Glycine max LOC100787024, Uncharacterized protein

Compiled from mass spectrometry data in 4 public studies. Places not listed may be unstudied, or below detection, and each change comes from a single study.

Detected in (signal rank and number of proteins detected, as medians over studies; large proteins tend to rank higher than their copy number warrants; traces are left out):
  seed — rank 460 of 3500 (1 study)
  root — rank 830 of 5500 (1 study)
  leaf — rank 1200 of 7200 (1 study)
  radicle — rank 1100 of 3100 (1 study)